Protein content of facial skin surface samples from adult female professional drivers [1-353 of 706]

Skin was collected from the face of women who work as professional drivers, using a microdermabrasion-like scraping after cleansing with micellar water. This method samples mainly the outer epidermis. The cohort was chosen because vehicle windows expose one side of the face to more sunlight than the other, which allows each person to serve as their own control in studies of chronic sun exposure and photoaging.

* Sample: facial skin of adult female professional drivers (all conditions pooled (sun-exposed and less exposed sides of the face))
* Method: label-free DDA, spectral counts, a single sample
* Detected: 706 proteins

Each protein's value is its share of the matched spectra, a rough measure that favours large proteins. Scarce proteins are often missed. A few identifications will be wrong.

1. DSP (Desmoplakin) — 1.8%
2. KRT6A (Keratin, type II cytoskeletal 6A) — 1.3%
3. KRT1 (Keratin, type II cytoskeletal 1) — 1.1%
4. KRT17 (Keratin, type I cytoskeletal 17) — 1.1%
5. PLEC (Plectin) — 1.1%
6. KRT85 (Keratin, type II cuticular Hb5) — 0.97%
7. KRT10 (Keratin, type I cytoskeletal 10) — 0.91%
8. ALB (Albumin) — 0.81%
9. KRT33A (Keratin, type I cuticular Ha3-I) — 0.69%
10. LTF (Lactotransferrin) — 0.65%
11. FLNA (Filamin-A) — 0.64%
12. SBSN (Suprabasin) — 0.62%
13. A2ML1 (Alpha-2-macroglobulin-like protein 1) — 0.56%
14. KRT14 (Keratin, type I cytoskeletal 14) — 0.56%
15. SERPINB3 (Serpin B3) — 0.56%
16. MYH9 (Myosin-9) — 0.55%
17. TGM3 (Protein-glutamine gamma-glutamyltransferase E) — 0.53%
18. ACTN4 (Alpha-actinin-4) — 0.52%
19. FLNB (Filamin-B) — 0.51%
20. CTSD (Cathepsin D) — 0.49%
21. ANXA2 (Annexin A2) — 0.49%
22. KRT5 (Keratin, type II cytoskeletal 5) — 0.48%
23. ACTB (Actin, cytoplasmic 1) — 0.48%
24. JUP (Junction plakoglobin) — 0.48%
25. KRT16 (Keratin, type I cytoskeletal 16) — 0.48%
26. EPPK1 (Epiplakin) — 0.47%
27. LMNA (Prelamin-A/C) — 0.47%
28. S100A7 (Protein S100-A7) — 0.45%
29. DSG1 (Desmoglein-1) — 0.45%
30. PPL (Periplakin) — 0.45%
31. VCL (Vinculin) — 0.45%
32. P0DOX5 (Immunoglobulin gamma-1 heavy chain) — 0.44%
33. P0DOX7 (Immunoglobulin kappa light chain) — 0.42%
34. KRT86 (Keratin, type II cuticular Hb6) — 0.42%
35. CALML5 (Calmodulin-like protein 5) — 0.4%
36. AZGP1 (Zinc-alpha-2-glycoprotein) — 0.4%
37. KRT2 (Keratin, type II cytoskeletal 2 epidermal) — 0.39%
38. KRT79 (Keratin, type II cytoskeletal 79) — 0.39%
39. TPI1 (Triosephosphate isomerase) — 0.39%
40. C3 (Complement C3) — 0.39%
41. AHNAK (Neuroblast differentiation-associated protein AHNAK) — 0.36%
42. EVPL (Envoplakin) — 0.36%
43. HSPA5 (Endoplasmic reticulum chaperone BiP) — 0.36%
44. TF (Serotransferrin) — 0.36%
45. IDE (Insulin-degrading enzyme) — 0.35%
46. GAPDH (Glyceraldehyde-3-phosphate dehydrogenase) — 0.35%
47. IQGAP1 (Ras GTPase-activating-like protein IQGAP1) — 0.35%
48. CTSV (Cathepsin L2) — 0.34%
49. NPEPPS (Puromycin-sensitive aminopeptidase) — 0.34%
50. UBA52 (Ubiquitin-ribosomal protein eL40 fusion protein) — 0.34%
51. PKP1 (Plakophilin-1) — 0.34%
52. HSPB1 (Heat shock protein beta-1) — 0.32%
53. CASP14 (Caspase-14) — 0.32%
54. FLG2 (Filaggrin-2) — 0.32%
55. HSPA8 (Heat shock cognate 71 kDa protein) — 0.32%
56. CKAP4 (Cytoskeleton-associated protein 4) — 0.32%
57. ALDOA (Fructose-bisphosphate aldolase A) — 0.31%
58. DSC1 (Desmocollin-1) — 0.31%
59. PKM (Pyruvate kinase PKM) — 0.31%
60. TYMP (Thymidine phosphorylase) — 0.31%
61. PSAPL1 (Proactivator polypeptide-like 1) — 0.3%
62. TUBA1B (Tubulin alpha-1B chain) — 0.3%
63. FLG (Filaggrin) — 0.3%
64. SFN (14-3-3 protein sigma) — 0.3%
65. MPO (Myeloperoxidase) — 0.29%
66. TGM1 (Protein-glutamine gamma-glutamyltransferase K) — 0.29%
67. PIGR (Polymeric immunoglobulin receptor) — 0.29%
68. CLTC (Clathrin heavy chain 1) — 0.29%
69. DSC3 (Desmocollin-3) — 0.29%
70. ENO1 (Alpha-enolase) — 0.29%
71. EEF2 (Elongation factor 2) — 0.29%
72. PGK1 (Phosphoglycerate kinase 1) — 0.29%
73. BLMH (Bleomycin hydrolase) — 0.29%
74. CTSB (Cathepsin B) — 0.27%
75. KRT84 (Keratin, type II cuticular Hb4) — 0.27%
76. S100A8 (Protein S100-A8) — 0.27%
77. TUBB (Tubulin beta chain) — 0.27%
78. CAT (Catalase) — 0.26%
79. KRT82 (Keratin, type II cuticular Hb2) — 0.26%
80. GOT1 (Aspartate aminotransferase, cytoplasmic) — 0.26%
81. HAL (Histidine ammonia-lyase) — 0.25%
82. CAPN1 (Calpain-1 catalytic subunit) — 0.25%
83. VCP (Transitional endoplasmic reticulum ATPase) — 0.25%
84. LCP1 (Plastin-2) — 0.25%
85. CPA4 (Carboxypeptidase A4) — 0.25%
86. IGHA1 (Immunoglobulin heavy constant alpha 1) — 0.23%
87. CALML3 (Calmodulin-like protein 3) — 0.23%
88. VIM (Vimentin) — 0.23%
89. HEXB (Beta-hexosaminidase subunit beta) — 0.23%
90. GSN (Gelsolin) — 0.23%
91. P4HB (Protein disulfide-isomerase) — 0.23%
92. IDH1 (Isocitrate dehydrogenase [NADP] cytoplasmic) — 0.23%
93. KRT77 (Keratin, type II cytoskeletal 1b) — 0.23%
94. SPINK5 (Serine protease inhibitor Kazal-type 5) — 0.23%
95. DYNC1H1 (Cytoplasmic dynein 1 heavy chain 1) — 0.23%
96. KRT80 (Keratin, type II cytoskeletal 80) — 0.23%
97. SERPINB12 (Serpin B12) — 0.23%
98. ATP5F1B (ATP synthase F(1) complex subunit beta, mitochondrial) — 0.23%
99. PNP (Purine nucleoside phosphorylase) — 0.22%
100. KRT38 (Keratin, type I cuticular Ha8) — 0.22%
101. GPI (Glucose-6-phosphate isomerase) — 0.22%
102. PM20D1 (N-fatty-acyl-amino acid synthase/hydrolase PM20D1) — 0.22%
103. LDHA (L-lactate dehydrogenase A chain) — 0.22%
104. ANXA1 (Annexin A1) — 0.22%
105. MDH2 (Malate dehydrogenase, mitochondrial) — 0.22%
106. SERPINB13 (Serpin B13) — 0.22%
107. SERPINA12 (Serpin A12) — 0.22%
108. KRT35 (Keratin, type I cuticular Ha5) — 0.22%
109. HSP90AA1 (Heat shock protein HSP 90-alpha) — 0.22%
110. SERPINB7 (Serpin B7) — 0.21%
111. ARG1 (Arginase-1) — 0.21%
112. KRT32 (Keratin, type I cuticular Ha2) — 0.21%
113. HSPA1A (Heat shock 70 kDa protein 1A) — 0.21%
114. KRT34 (Keratin, type I cuticular Ha4) — 0.21%
115. POF1B (Protein POF1B) — 0.21%
116. LCN2 (Neutrophil gelatinase-associated lipocalin) — 0.21%
117. H4C1 (Histone H4) — 0.21%
118. FABP5 (Fatty acid-binding protein 5) — 0.21%
119. S100A9 (Protein S100-A9) — 0.19%
120. ANXA4 (Annexin A4) — 0.19%
121. PRDX1 (Peroxiredoxin-1) — 0.19%
122. ALDH1A3 (Retinaldehyde dehydrogenase 3) — 0.19%
123. KLK10 (Kallikrein-10) — 0.19%
124. EZR (Ezrin) — 0.19%
125. TKT (Transketolase) — 0.19%
126. ME1 (NADP-dependent malic enzyme) — 0.19%
127. ANXA11 (Annexin A11) — 0.19%
128. GDI2 (Rab GDP dissociation inhibitor beta) — 0.19%
129. KPRP (Keratinocyte proline-rich protein) — 0.19%
130. EIF4A1 (Eukaryotic initiation factor 4A-I) — 0.18%
131. KRT71 (Keratin, type II cytoskeletal 71) — 0.18%
132. APOD (Apolipoprotein D) — 0.18%
133. ATP5F1A (ATP synthase F(1) complex subunit alpha, mitochondrial) — 0.18%
134. WARS1 (Tryptophan--tRNA ligase, cytoplasmic) — 0.18%
135. IVL (Involucrin) — 0.18%
136. KRT75 (Keratin, type II cytoskeletal 75) — 0.18%
137. HSD17B4 (Peroxisomal multifunctional enzyme type 2) — 0.17%
138. PDIA3 (Protein disulfide-isomerase A3) — 0.17%
139. KRT39 (Keratin, type I cytoskeletal 39) — 0.17%
140. KRT33B (Keratin, type I cuticular Ha3-II) — 0.17%
141. CREG1 (Protein CREG1) — 0.17%
142. CTSH (Pro-cathepsin H) — 0.17%
143. CSTA (Cystatin-A) — 0.17%
144. LGALS7 (Galectin-7) — 0.17%
145. KRT6B (Keratin, type II cytoskeletal 6B) — 0.17%
146. KLK7 (Kallikrein-7) — 0.17%
147. SLC25A5 (ADP/ATP translocase 2) — 0.17%
148. PDCD6IP (Programmed cell death 6-interacting protein) — 0.17%
149. GGCT (Gamma-glutamylcyclotransferase) — 0.17%
150. HSP90B1 (Endoplasmin) — 0.17%
151. ANXA7 (Annexin A7) — 0.17%
152. ASAH1 (Acid ceramidase) — 0.17%
153. KRT15 (Keratin, type I cytoskeletal 15) — 0.17%
154. KLK5 (Kallikrein-5) — 0.17%
155. TALDO1 (Transaldolase) — 0.16%
156. PSMA1 (Proteasome subunit alpha type-1) — 0.16%
157. GGH (Gamma-glutamyl hydrolase) — 0.16%
158. SERPINB8 (Serpin B8) — 0.16%
159. MAN2B1 (Lysosomal alpha-mannosidase) — 0.16%
160. AGA (N(4)-(beta-N-acetylglucosaminyl)-L-asparaginase) — 0.16%
161. HP (Haptoglobin) — 0.16%
162. PHB1 (Prohibitin 1) — 0.16%
163. COPB2 (Coatomer subunit beta') — 0.16%
164. GSS (Glutathione synthetase) — 0.16%
165. ANXA3 (Annexin A3) — 0.16%
166. GBA1 (Lysosomal acid glucosylceramidase) — 0.16%
167. QSOX1 (Sulfhydryl oxidase 1) — 0.16%
168. CD207 (C-type lectin domain family 4 member K) — 0.16%
169. GSDMA (Gasdermin-A) — 0.16%
170. VDAC1 (Non-selective voltage-gated ion channel VDAC1) — 0.16%
171. HARS1 (Histidine--tRNA ligase, cytoplasmic) — 0.16%
172. APOE (Apolipoprotein E) — 0.16%
173. ACADVL (Very long-chain specific acyl-CoA dehydrogenase, mitochondrial) — 0.16%
174. KRT78 (Keratin, type II cytoskeletal 78) — 0.16%
175. P0DOX8 (Immunoglobulin lambda-1 light chain) — 0.14%
176. PSMB5 (Proteasome subunit beta type-5) — 0.14%
177. EEF1A1 (Elongation factor 1-alpha 1) — 0.14%
178. PSAP (Prosaposin) — 0.14%
179. DLD (Dihydrolipoyl dehydrogenase, mitochondrial) — 0.14%
180. GLUL (Glutamine synthetase) — 0.14%
181. PSME1 (Proteasome activator complex subunit 1) — 0.14%
182. TXN (Thioredoxin) — 0.14%
183. LGALS3 (Galectin-3) — 0.14%
184. SPRR2D (Small proline-rich protein 2D) — 0.14%
185. RPN1 (Dolichyl-diphosphooligosaccharide--protein glycosyltransferase subunit 1) — 0.14%
186. ALDH7A1 (Alpha-aminoadipic semialdehyde dehydrogenase) — 0.14%
187. CFL1 (Cofilin-1) — 0.14%
188. ACP3 (Prostatic acid phosphatase) — 0.14%
189. HSPD1 (60 kDa heat shock protein, mitochondrial) — 0.14%
190. FGB (Fibrinogen beta chain) — 0.14%
191. NEU2 (Sialidase-2) — 0.14%
192. GOT2 (Aspartate aminotransferase, mitochondrial) — 0.14%
193. NT5C3A (Cytosolic 5'-nucleotidase 3A) — 0.14%
194. CPNE3 (Copine-3) — 0.14%
195. ATP6V1A (V-type proton ATPase catalytic subunit A) — 0.14%
196. ACTN1 (Alpha-actinin-1) — 0.14%
197. ALDH9A1 (4-trimethylaminobutyraldehyde dehydrogenase) — 0.14%
198. AHCY (Adenosylhomocysteinase) — 0.14%
199. LAP3 (Cytosol aminopeptidase) — 0.14%
200. GPLD1 (Phosphatidylinositol-glycan-specific phospholipase D) — 0.14%
201. CHI3L1 (Chitinase-3-like protein 1) — 0.14%
202. KRT23 (Keratin, type I cytoskeletal 23) — 0.13%
203. BPIFB1 (BPI fold-containing family B member 1) — 0.13%
204. DECR1 (2,4-dienoyl-CoA reductase [(3E)-enoyl-CoA-producing], mitochondrial) — 0.13%
205. PSMA6 (Proteasome subunit alpha type-6) — 0.13%
206. SPRR1B (Cornifin-B) — 0.13%
207. TRIM29 (Tripartite motif-containing protein 29) — 0.13%
208. RNASE7 (Ribonuclease 7) — 0.13%
209. CST6 (Cystatin-M) — 0.13%
210. CSTB (Cystatin-B) — 0.13%
211. DMKN (Dermokine) — 0.13%
212. RAB14 (Ras-related protein Rab-14) — 0.13%
213. CTSC (Dipeptidyl peptidase 1) — 0.13%
214. SELENBP1 (Methanethiol oxidase) — 0.13%
215. ALDH2 (Aldehyde dehydrogenase, mitochondrial) — 0.13%
216. DSG3 (Desmoglein-3) — 0.13%
217. LRRC15 (Leucine-rich repeat-containing protein 15) — 0.13%
218. APOA1 (Apolipoprotein A-I) — 0.13%
219. PLS3 (Plastin-3) — 0.13%
220. PSMA7 (Proteasome subunit alpha type-7) — 0.13%
221. SERPINB1 (Leukocyte elastase inhibitor) — 0.13%
222. CTSG (Cathepsin G) — 0.13%
223. FGG (Fibrinogen gamma chain) — 0.13%
224. ANXA5 (Annexin A5) — 0.13%
225. UQCRC2 (Cytochrome b-c1 complex subunit 2, mitochondrial) — 0.12%
226. ERO1A (ERO1-like protein alpha) — 0.12%
227. MVP (Major vault protein) — 0.12%
228. RACK1 (Small ribosomal subunit protein RACK1) — 0.12%
229. PSMB8 (Proteasome subunit beta type-8) — 0.12%
230. HEXA (Beta-hexosaminidase subunit alpha) — 0.12%
231. PGAM1 (Phosphoglycerate mutase 1) — 0.12%
232. LYZ (Lysozyme C) — 0.12%
233. ATP6V1B2 (V-type proton ATPase subunit B, brain isoform) — 0.12%
234. GRN (Progranulin) — 0.12%
235. GAA (Lysosomal alpha-glucosidase) — 0.12%
236. GLA (Alpha-galactosidase A) — 0.12%
237. ECM1 (Extracellular matrix protein 1) — 0.12%
238. PEBP1 (Phosphatidylethanolamine-binding protein 1) — 0.12%
239. LGALS3BP (Galectin-3-binding protein) — 0.12%
240. PYGB (Glycogen phosphorylase, brain form) — 0.12%
241. MYH14 (Myosin-14) — 0.12%
242. PSMA4 (Proteasome subunit alpha type-4) — 0.12%
243. PRDX6 (Peroxiredoxin-6) — 0.12%
244. PAFAH1B1 (Platelet-activating factor acetylhydrolase IB subunit beta) — 0.12%
245. VDAC2 (Non-selective voltage-gated ion channel VDAC2) — 0.12%
246. CDSN (Corneodesmosin) — 0.12%
247. CAP1 (Adenylyl cyclase-associated protein 1) — 0.12%
248. CYB5R2 (NADH-cytochrome b5 reductase 2) — 0.12%
249. HBB (Hemoglobin subunit beta) — 0.12%
250. TOLLIP (Toll-interacting protein) — 0.12%
251. MMP9 (Matrix metalloproteinase-9) — 0.12%
252. NUDT5 (ADP-sugar pyrophosphatase) — 0.1%
253. CRABP2 (Cellular retinoic acid-binding protein 2) — 0.1%
254. PSMA5 (Proteasome subunit alpha type-5) — 0.1%
255. GM2A (Ganglioside GM2 activator) — 0.1%
256. KRT31 (Keratin, type I cuticular Ha1) — 0.1%
257. SERPINB4 (Serpin B4) — 0.1%
258. NME2P1 (Putative nucleoside diphosphate kinase) — 0.1%
259. CRYAB (Alpha-crystallin B chain) — 0.1%
260. PSMB1 (Proteasome subunit beta type-1) — 0.1%
261. ENDOD1 (Endonuclease domain-containing 1 protein) — 0.1%
262. CALM1 (Calmodulin-1) — 0.1%
263. NPM1 (Nucleophosmin) — 0.1%
264. PLBD1 (Phospholipase B-like 1) — 0.1%
265. SDR9C7 (Short-chain dehydrogenase/reductase family 9C member 7) — 0.1%
266. HADHA (Trifunctional enzyme subunit alpha, mitochondrial) — 0.1%
267. FCGBP (IgGFc-binding protein) — 0.1%
268. PKP3 (Plakophilin-3) — 0.1%
269. SIAE (Sialate O-acetylesterase) — 0.1%
270. C11orf54 (Ester hydrolase C11orf54) — 0.1%
271. SPTAN1 (Spectrin alpha chain, non-erythrocytic 1) — 0.1%
272. HNRNPK (Heterogeneous nuclear ribonucleoprotein K) — 0.1%
273. NAMPT (Nicotinamide phosphoribosyltransferase) — 0.1%
274. SERPINB5 (Serpin B5) — 0.1%
275. YWHAZ (14-3-3 protein zeta/delta) — 0.1%
276. RPS3 (Small ribosomal subunit protein uS3) — 0.1%
277. GLB1 (Beta-galactosidase) — 0.1%
278. RNH1 (Ribonuclease inhibitor) — 0.1%
279. CKMT1A (Creatine kinase U-type, mitochondrial) — 0.1%
280. GSTP1 (Glutathione S-transferase P) — 0.1%
281. SERPINA3 (Alpha-1-antichymotrypsin) — 0.1%
282. ALOX12B (Arachidonate 12-lipoxygenase, 12R-type) — 0.1%
283. KRT4 (Keratin, type II cytoskeletal 4) — 0.1%
284. KRT13 (Keratin, type I cytoskeletal 13) — 0.1%
285. RNASET2 (Ribonuclease T2) — 0.1%
286. CTSA (Lysosomal protective protein) — 0.1%
287. ANXA8 (Annexin A8) — 0.1%
288. UBA1 (Ubiquitin-like modifier-activating enzyme 1) — 0.1%
289. CAPZB (F-actin-capping protein subunit beta) — 0.1%
290. MYL6 (Myosin light polypeptide 6) — 0.1%
291. FSCN1 (Fascin) — 0.091%
292. SLC25A3 (Solute carrier family 25 member 3) — 0.091%
293. SERPINA9 (Serpin A9) — 0.091%
294. CAPNS2 (Calpain small subunit 2) — 0.091%
295. H2BC5 (Histone H2B type 1-D) — 0.091%
296. KRT81 (Keratin, type II cuticular Hb1) — 0.091%
297. KRTAP3-1 (Keratin-associated protein 3-1) — 0.091%
298. PSMB4 (Proteasome subunit beta type-4) — 0.091%
299. PSMB3 (Proteasome subunit beta type-3) — 0.091%
300. UQCRC1 (Cytochrome b-c1 complex subunit 1, mitochondrial) — 0.091%
301. IGHG2 (Immunoglobulin heavy constant gamma 2) — 0.091%
302. RPLP2 (Large ribosomal subunit protein P2) — 0.091%
303. SOD2 (Superoxide dismutase [Mn], mitochondrial) — 0.091%
304. PDCD6 (Programmed cell death protein 6) — 0.091%
305. TPP1 (Tripeptidyl-peptidase 1) — 0.091%
306. NAPA (Alpha-soluble NSF attachment protein) — 0.091%
307. ARF1 (ADP-ribosylation factor 1) — 0.091%
308. GPT (Alanine aminotransferase 1) — 0.091%
309. PSMB2 (Proteasome subunit beta type-2) — 0.091%
310. RPSA (Small ribosomal subunit protein uS2) — 0.091%
311. ARPC2 (Actin-related protein 2/3 complex subunit 2) — 0.091%
312. PRDX2 (Peroxiredoxin-2) — 0.091%
313. ALDH1A1 (Aldehyde dehydrogenase 1A1) — 0.091%
314. KRT19 (Keratin, type I cytoskeletal 19) — 0.091%
315. DPP7 (Dipeptidyl peptidase 2) — 0.091%
316. MUC5B (Mucin-5B) — 0.091%
317. TREX2 (Three prime repair exonuclease 2) — 0.091%
318. DDB1 (DNA damage-binding protein 1) — 0.091%
319. GSTO1 (Glutathione S-transferase omega-1) — 0.091%
320. TPM4 (Tropomyosin alpha-4 chain) — 0.091%
321. PPIA (Peptidyl-prolyl cis-trans isomerase A) — 0.091%
322. PSMC5 (26S proteasome regulatory subunit 8) — 0.091%
323. ACTR3 (Actin-related protein 3) — 0.091%
324. PGD (6-phosphogluconate dehydrogenase, decarboxylating) — 0.091%
325. CTNNA1 (Catenin alpha-1) — 0.091%
326. NCL (Nucleolin) — 0.091%
327. APEH (Acylamino-acid-releasing enzyme) — 0.091%
328. CDH1 (Cadherin-1) — 0.091%
329. SERPINB2 (Plasminogen activator inhibitor 2) — 0.091%
330. PLG (Plasminogen) — 0.091%
331. H6PD (GDH/6PGL endoplasmic bifunctional protein) — 0.091%
332. CS (Citrate synthase, mitochondrial) — 0.091%
333. DDX3X (ATP-dependent RNA helicase DDX3X) — 0.091%
334. LMNB1 (Lamin-B1) — 0.091%
335. KRT40 (Keratin, type I cytoskeletal 40) — 0.091%
336. PFN1 (Profilin-1) — 0.091%
337. PSMA3 (Proteasome subunit alpha type-3) — 0.091%
338. RO60 (RNA-binding protein RO60) — 0.091%
339. VSIG8 (V-set and immunoglobulin domain-containing protein 8) — 0.091%
340. PDIA6 (Protein disulfide-isomerase A6) — 0.078%
341. HADHB (Trifunctional enzyme subunit beta, mitochondrial) — 0.078%
342. DNASE1L2 (Deoxyribonuclease-1-like 2) — 0.078%
343. SDR16C5 (Epidermal retinol dehydrogenase 2) — 0.078%
344. HSPE1 (10 kDa heat shock protein, mitochondrial) — 0.078%
345. CHI3L2 (Chitinase-3-like protein 2) — 0.078%
346. EIF6 (Eukaryotic translation initiation factor 6) — 0.078%
347. HSPA9 (Stress-70 protein, mitochondrial) — 0.078%
348. PRCP (Lysosomal Pro-X carboxypeptidase) — 0.078%
349. KLK13 (Kallikrein-13) — 0.078%
350. TAGLN2 (Transgelin-2) — 0.078%
351. IDS (Iduronate 2-sulfatase) — 0.078%
352. IL1RN (Interleukin-1 receptor antagonist protein) — 0.078%
353. RPLP0 (Large ribosomal subunit protein uL10) — 0.078%

The most abundant proteins are desmosomal and cornified-envelope components (desmoplakin, plakoglobin, desmoglein-1, periplakin, envoplakin, epiplakin, transglutaminase 3) and epidermal keratins such as KRT1, KRT10, KRT5, KRT14 and the wound- or stress-associated KRT6A, KRT16 and KRT17, as expected for surface epidermis. Hair cuticular keratins (KRT85, KRT86, KRT33A) rank high, which likely reflects facial hair picked up by the sampling. Albumin, immunoglobulins, complement C3, lactotransferrin and zinc-alpha-2-glycoprotein point to plasma, sweat or gland secretions on the skin surface. Values are each protein's share of the spectral counts, not absolute amounts. They pool two samples per woman, one from each side of the face, from seven women.